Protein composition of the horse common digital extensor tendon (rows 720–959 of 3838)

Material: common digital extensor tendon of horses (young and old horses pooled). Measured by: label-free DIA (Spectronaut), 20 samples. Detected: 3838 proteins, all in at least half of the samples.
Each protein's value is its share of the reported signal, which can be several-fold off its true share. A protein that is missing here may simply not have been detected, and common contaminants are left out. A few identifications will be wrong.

gene	protein_name	share (ppm)	detected_in
GNAI3	Guanine nucleotide-binding protein G(i) subunit alpha-3	82	20/20
SND1	Staphylococcal nuclease domain-containing protein	82	20/20
RAB5C	RAB5C, member RAS onco family	82	20/20
ITIH5	Inter-alpha-trypsin inhibitor heavy chain 5	82	20/20
LOC111771821	40S ribosomal protein S4	82	20/20
RBBP7	Histone-binding protein RBBP7	82	20/20
RPN2	Dolichyl-diphosphooligosaccharide--protein glycosyltransferase subunit 2	82	20/20
DBI	Acyl-CoA-binding protein	82	20/20
SRSF7	Serine and arginine rich splicing factor 7	81	20/20
CORO1B	Coronin	81	20/20
NDRG1	Protein NDRG1	81	20/20
ARPC2	Arp2/3 complex 34 kDa subunit	81	20/20
A0A3Q2L058	Ig-like domain-containing protein	81	20/20
ITGA6	Integrin subunit alpha 6	81	20/20
PSMB6	Proteasome subunit beta	81	20/20
SERBP1	SERPINE1 mRNA binding protein 1	81	20/20
SUCLG1	Succinate--CoA ligase	80	20/20
MTDH	Metadherin	80	20/20
HSPB6	Heat shock protein family B (small) member 6	80	20/20
A0A3Q2HLK6	BAAT/Acyl-CoA thioester hydrolase C-terminal domain-containing protein	80	20/20
EPS8	Epidermal growth factor receptor pathway substrate 8	80	20/20
DNM1L	Dynamin-1-like protein	80	20/20
TMX1	Thioredoxin related transmembrane protein 1	80	20/20
RPS9	Small ribosomal subunit protein uS4	79	20/20
OGDH	2-oxoglutarate dehydrogenase complex component E1	79	20/20
PSMD5	26S proteasome non-ATPase regulatory subunit 5	79	20/20
TBCB	Tubulin folding cofactor B	79	20/20
CARHSP1	Calcium regulated heat stable protein 1	79	20/20
SNX9	Sorting nexin 9	79	20/20
ENDOD1	Endonuclease domain containing 1	79	20/20
APOD	Apolipoprotein D	78	20/20
SNRPB	Small nuclear ribonucleoprotein-associated protein	78	20/20
SNX3	Sorting nexin-3	78	20/20
SCRN2	Secernin-2	78	20/20
TCP1	T-complex protein 1 subunit alpha	78	20/20
SERPINH1	Serpin H1	78	20/20
AIMP1	Aminoacyl tRNA synthetase complex interacting multifunctional protein 1	78	20/20
RBBP4	RB binding protein 4, chromatin remodeling factor	77	20/20
CST3	Cystatin C	77	20/20
MACF1	Microtubule actin crosslinking factor 1	77	19/20
PPP2CA	Serine/threonine-protein phosphatase	77	20/20
TPD52L2	TPD52 like 2	77	20/20
CPNE3	Copine 3	77	20/20
HNRNPR	Heteroous nuclear ribonucleoprotein R	77	20/20
B2M	Beta-2-microglobulin	77	20/20
DNPEP	Aspartyl aminopeptidase	76	20/20
GNAQ	Guanine nucleotide-binding protein G(q) subunit alpha	76	20/20
ILF2	Interleukin enhancer binding factor 2	76	20/20
RTN4	Reticulon	76	20/20
GSR	Glutathione reductase	76	20/20
RAB23	RAB23, member RAS onco family	76	20/20
PDCD4	Programmed cell death protein 4	76	20/20
RPS5	Ribosomal protein S5	76	20/20
DXO	Decapping nuclease	76	15/20
EMILIN1	Elastin microfibril interfacer 1	76	20/20
MFAP2	Microfibril associated protein 2	76	19/20
SRSF4	Serine and arginine rich splicing factor 4	76	19/20
FABP3	Fatty acid-binding protein, heart	75	20/20
HSPA12B	Heat shock protein family A (Hsp70) member 12B	75	20/20
ITIH3	Inter-alpha-trypsin inhibitor heavy chain H3	75	20/20
FKBP1A	peptidylprolyl isomerase	75	20/20
CD14	Monocyte differentiation antigen CD14	75	20/20
ACADM	Medium-chain specific acyl-CoA dehydrogenase, mitochondrial	75	20/20
NOP58	NOP58 ribonucleoprotein	75	19/20
CTSB	Cathepsin B	74	20/20
PSMB1	Proteasome 20S subunit beta 1	74	20/20
FTH1	Ferritin heavy chain	74	20/20
ELAVL1	ELAV-like protein	74	20/20
CCT6A	T-complex protein 1 subunit zeta	74	20/20
COTL1	ADF-H domain-containing protein	74	20/20
A0A3Q2I854	IF rod domain-containing protein	74	16/20
ARPIN	Arpin	74	20/20
DHRS7	Dehydrogenase/reductase 7	74	20/20
RAB18	Ras-related protein Rab-18	74	20/20
SUN2	Sad1 and UNC84 domain containing 2	74	20/20
ESYT1	Extended synaptotagmin 1	74	20/20
RAB21	Ras-related protein Rab-21	73	20/20
VIT	Vitrin	73	20/20
PSMA6	Proteasome 20S subunit alpha 6	73	20/20
SEPTIN9	Septin 9	73	20/20
SLC25A24	Solute carrier family 25 member 24	73	20/20
VPS35	Vacuolar protein sorting-associated protein 35	73	20/20
DDX3X	RNA helicase	73	20/20
MARCKS	Myristoylated alanine-rich C-kinase substrate	73	20/20
PRKAR1A	cAMP-dependent protein kinase type I-alpha regulatory subunit	73	20/20
EIF3F	Eukaryotic translation initiation factor 3 subunit F	73	20/20
HDGFL3	HDGF like 3	72	20/20
SNRNP70	U1 small nuclear ribonucleoprotein 70 kDa	72	20/20
PSMD4	26S proteasome non-ATPase regulatory subunit 4	72	20/20
ALYREF	Aly/REF export factor	72	20/20
RAB14	Ras-related protein Rab-14	72	20/20
SAR1A	GTP-binding protein SAR1a	72	20/20
COL4A2	Collagen type IV alpha 2 chain	72	20/20
TMED9	Transmembrane p24 trafficking protein 9	72	20/20
ARF5	ADP ribosylation factor 5	72	20/20
DBNL	Drebrin like	72	20/20
PSMC1	Proteasome 26S subunit, ATPase 1	72	20/20
RPL31	Large ribosomal subunit protein eL31	72	18/20
HAPLN1	Hyaluronan and proteoglycan link protein 1	72	20/20
VPS4B	vesicle-fusing ATPase	71	20/20
ARRB1	Beta-arrestin-1	71	20/20
PTTG1IP	PTTG1 interacting protein	71	18/20
IDH3A	Isocitrate dehydrogenase	71	20/20
A0A5F5PKI8	Large ribosomal subunit protein uL23 N-terminal domain-containing protein	71	20/20
NSFL1C	NSFL1 cofactor p47	71	20/20
MATR3	Matrin 3	71	20/20
ERO1A	ERO1-like protein alpha	71	20/20
ACAA2	Acetyl-CoA acyltransferase 2	70	20/20
DBN1	Drebrin 1	70	20/20
SNRPA1	Small nuclear ribonucleoprotein polypeptide A'	70	20/20
AQP1	Aquaporin-1	70	20/20
GART	Trifunctional purine biosynthetic protein adenosine-3	70	20/20
LOC100053416	40S ribosomal protein S4	70	18/20
FAHD2A	Fumarylacetoacetate hydrolase domain containing 2A	69	20/20
FAM171B	Family with sequence similarity 171 member B	69	20/20
UQCRC2	Ubiquinol-cytochrome c reductase core protein 2	69	20/20
FBL	Fibrillarin	69	20/20
FUBP1	Far upstream element binding protein 1	69	20/20
UBE2V2	Ubiquitin-conjugating enzyme E2 variant 2	69	15/20
PRPF19	Pre-mRNA-processing factor 19	69	20/20
AIP	peptidylprolyl isomerase	69	20/20
PSMD14	Proteasome 26S subunit, non-ATPase 14	69	20/20
NAP1L1	Nucleosome assembly protein 1 like 1	69	20/20
SEC31A	Protein transport protein Sec31A	69	20/20
TAGLN3	Transgelin	69	19/20
PTBP1	Polypyrimidine tract-binding protein 1	69	20/20
RPS10	Ribosomal protein S10	68	20/20
PLXDC2	Plexin domain containing 2	68	20/20
STRAP	Serine-threonine kinase receptor-associated protein	68	20/20
KPNB1	Karyopherin subunit beta 1	68	20/20
ATP5MF	ATP synthase subunit f, mitochondrial	68	17/20
DDX17	RNA helicase	68	20/20
SSR4	Translocon-associated protein subunit delta	68	20/20
ETHE1	ETHE1 persulfide dioxygenase	68	20/20
A0A3Q2IDT4	purine-nucleoside phosphorylase	68	19/20
PAK2	non-specific serine/threonine protein kinase	67	20/20
C5	Complement C5	67	20/20
PPP2R1A	Protein phosphatase 2 scaffold subunit Aalpha	67	20/20
HSPA12A	Heat shock protein family A (Hsp70) member 12A	67	20/20
RALA	RAS like proto-onco A	67	20/20
EHD4	EH domain containing 4	67	20/20
VAPA	Vesicle-associated membrane protein-associated protein A	67	20/20
HDLBP	Vigilin	67	20/20
FAH	Fumarylacetoacetase	67	20/20
NDUFS1	NADH-ubiquinone oxidoreductase 75 kDa subunit, mitochondrial	67	20/20
LXN	Latexin	67	20/20
NPEPPS	Aminopeptidase	67	20/20
HP1BP3	Heterochromatin protein 1-binding protein 3	67	20/20
CDH5	Cadherin-5	67	20/20
IFI30	IFI30 lysosomal thiol reductase	66	20/20
RTN3	Reticulon	66	19/20
THBS3	Thrombospondin 3	66	20/20
ESAM	Endothelial cell adhesion molecule	66	20/20
APMAP	Adipocyte plasma membrane-associated protein	66	20/20
IL1RAP	Interleukin 1 receptor accessory protein	66	20/20
LOC100059239	C4a anaphylatoxin	66	20/20
PDAP1	PDGFA associated protein 1	66	20/20
COL11A1	Collagen type XI alpha 1 chain	66	20/20
LSM3	U6 snRNA-associated Sm-like protein LSm3	66	20/20
CNN1	Calponin	66	20/20
TST	Sulfurtransferase	66	20/20
SNRPD3	Small nuclear ribonucleoprotein Sm D3	66	20/20
GLG1	Golgi apparatus protein 1	66	20/20
RPL14	Large ribosomal subunit protein eL14	65	20/20
ACTR1A	Alpha-centractin	65	20/20
HM13	Histocompatibility minor 13	65	20/20
MAN2B1	Alpha-mannosidase	65	20/20
LSP1	Lymphocyte specific protein 1	65	19/20
FH	Fumarate hydratase, mitochondrial	65	20/20
SQOR	Sulfide quinone oxidoreductase	65	20/20
TWF2	Twinfilin actin binding protein 2	65	20/20
GARS1	Glycine--tRNA ligase	65	20/20
RAB2B	RAB2B, member RAS onco family	65	19/20
C1QTNF3	C1q and TNF related 3	65	20/20
NUTF2	Nuclear transport factor 2	64	20/20
FIS1	Mitochondrial fission 1 protein	64	20/20
CD5L	CD5 molecule like	64	20/20
DYNC1LI2	Dynein light intermediate chain	64	20/20
STX4	Syntaxin 4	64	20/20
PPP1CA	Serine/threonine-protein phosphatase	64	20/20
SEPTIN10	Septin-10	64	20/20
GLNB2	Globin B2	64	13/20
EFTUD2	116 kDa U5 small nuclear ribonucleoprotein component	64	20/20
PALLD	Palladin, cytoskeletal associated protein	64	20/20
SWAP70	Switching B cell complex subunit SWAP70	64	20/20
CRK	Adapter molecule crk	64	20/20
LTBP2	Latent transforming growth factor beta binding protein 2	64	20/20
EMC3	ER membrane protein complex subunit 3	63	20/20
ADD1	Adducin 1	63	20/20
ATP5PO	ATP synthase subunit O, mitochondrial	63	20/20
STT3A	Dolichyl-diphosphooligosaccharide--protein glycosyltransferase subunit STT3A	63	20/20
FAM185A	Family with sequence similarity 185 member A	63	20/20
RPS13	Small ribosomal subunit protein uS15	63	20/20
TIMP2	Metalloproteinase inhibitor 2	63	20/20
ABCB6	ATP-binding cassette sub-family B member 6	62	15/20
CACNA2D1	Calcium voltage-gated channel auxiliary subunit alpha2delta 1	62	20/20
VPS29	Vacuolar protein sorting-associated protein 29	62	20/20
PLIN3	Perilipin 3	62	20/20
PON1	Paraoxonase	62	20/20
ETFA	Electron transfer flavoprotein subunit alpha	62	20/20
REEP5	Receptor expression-enhancing protein	62	20/20
AP1B1	AP complex subunit beta	61	20/20
OSTF1	Osteoclast-stimulating factor 1	61	20/20
BCAT2	Branched-chain-amino-acid aminotransferase	61	20/20
TXNDC5	protein disulfide-isomerase	61	20/20
EMP3	Epithelial membrane protein 3	61	20/20
ERLIN2	Erlin-2	61	20/20
ENO2	phosphopyruvate hydratase	61	20/20
PSMA7	Proteasome subunit alpha type	61	20/20
GMPPB	mannose-1-phosphate guanylyltransferase	61	20/20
VASN	Vasorin	61	20/20
PSMC6	Proteasome 26S subunit, ATPase 6	61	20/20
KRT2	IF rod domain-containing protein	61	18/20
ARHGDIB	Rho GDP dissociation inhibitor beta	61	20/20
MVP	Major vault protein	60	20/20
EIF4A3	Eukaryotic initiation factor 4A-III	60	20/20
ECI1	Enoyl-CoA delta isomerase 1	60	20/20
ARF4	ADP-ribosylation factor	60	20/20
AP2A1	AP-2 complex subunit alpha	60	20/20
DQB	MHC class II DQ-beta chain	60	20/20
TMED4	Transmembrane p24 trafficking protein 4	60	20/20
TFG	Trafficking from ER to golgi regulator	60	20/20
SNRPE	Small nuclear ribonucleoprotein E	60	20/20
PSMF1	Proteasome inhibitor PI31 subunit	60	20/20
PPP2R5D	Serine/threonine-protein phosphatase 2A 56 kDa regulatory subunit	59	19/20
AGRN	Agrin	59	20/20
DAB2	DAB adaptor protein 2	59	20/20
EIF3C	Eukaryotic translation initiation factor 3 subunit C	59	20/20
YJEFN3	NADH dehydrogenase [ubiquinone] 1 alpha subcomplex subunit 13	59	20/20
TMEM97	Transmembrane protein 97	59	20/20
PSMC5	26S proteasome regulatory subunit 8	59	20/20
NDUFS8	NADH dehydrogenase [ubiquinone] iron-sulfur protein 8, mitochondrial	59	20/20
DRB	MHC class II DR-beta chain	59	19/20
MFSD10	Major facilitator superfamily domain containing 10	59	15/20
COASY	Coenzyme A synthase	59	16/20
SPCS3	Signal peptidase complex subunit 3	59	20/20
NPTN	Neuroplastin	59	20/20
TGFB1I1	Transforming growth factor beta 1 induced transcript 1	59	20/20
SUCLG2	Succinate--CoA ligase	58	20/20
PSMD1	26S proteasome non-ATPase regulatory subunit 1	58	20/20